# Oryctolagus cuniculus PAFAH1B3 – Platelet activating factor acetylhydrolase 1b catalytic subunit 3

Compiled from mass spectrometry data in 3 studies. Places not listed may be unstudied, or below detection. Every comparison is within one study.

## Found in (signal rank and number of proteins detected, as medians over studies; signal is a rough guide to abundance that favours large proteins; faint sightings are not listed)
* seminal plasma: rank 280 of 460 (1 study)
* liver: rank 610 of 1100 (1 study)
* liver (Oryctolagus cuniculus with Rabbit haemorrhagic disease virus): rank 650 of 1200 (1 study)
* heart left ventricle: rank 1900 of 4300 (1 study)